## sti-1 (Stress-induced-phosphoprotein 1), Caenorhabditis elegans

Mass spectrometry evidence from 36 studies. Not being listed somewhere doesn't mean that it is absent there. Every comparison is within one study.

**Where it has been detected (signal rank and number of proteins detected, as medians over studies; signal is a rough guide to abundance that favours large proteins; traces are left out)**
- gravid adult — no. 260 of 3400 (1 study)
- embryo — no. 220 of 1900 (1 study)
- whole animal — no. 380 of 4300 (5 studies, 230 to 520)
- gonad — no. 340 of 2500 (1 study)
- whole body — no. 480 of 4900 (10 studies, middle half 360 to 590)
- larva — no. 400 of 3300 (1 study)
- whole organism — no. 430 of 3800 (7 studies, 200 to 720)
- L4 larva — no. 440 of 3800 (2 studies, 400 to 490)
- young adult — no. 450 of 3000 (4 studies, 400 to 520)
- dauer larva — no. 500 of 3100 (1 study)
- adult worm — no. 420 of 2100 (1 study)
- whole worm — no. 350 of 1400 (1 study)
- germline — no. 320 of 720 (1 study)
- intestine — no. 800 of 2100 (1 study)

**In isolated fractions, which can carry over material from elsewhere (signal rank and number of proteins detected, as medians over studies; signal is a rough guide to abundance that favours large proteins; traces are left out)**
- larva, soluble fraction — no. 150 of 790 (1 study)
- whole-animal lysate, soluble fraction — no. 350 of 4000 (1 study)
- whole animal, polysomes — no. 550 of 2900 (1 study)
- whole-animal lysate, insoluble fraction — no. 540 of 2700 (1 study)
- L4 larva, mitochondria — no. 1100 of 5900 (1 study)

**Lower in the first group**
- adult day 5 vs adult day 1 — single whole adult Caenorhabditis elegans worms — 1.7-fold (n=11)
- added Sip1 vs no added chaperone — insoluble fraction of lysate from non-synchronized hsp-17 deletion Caenorhabditis elegans heated at 37 °C — 6.6-fold (n=4)

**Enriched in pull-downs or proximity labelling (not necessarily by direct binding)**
- anti-Lys48-linked polyubiquitin IP vs anti-FLAG control IP — immunoprecipitates from wild-type Caenorhabditis elegans at day 5 of adulthood — quantified only in K48 polyUb IP (n=3)

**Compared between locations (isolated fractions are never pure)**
- gonad vs intestine, single-worm tissue — Caenorhabditis elegans — 2.4-fold higher (n=6)
- gonad vs intestine, tissue pooled from five worms — Caenorhabditis elegans — 2.8-fold higher (n=4)
- gonad vs intestine — Caenorhabditis elegans — 9-fold higher (n=3)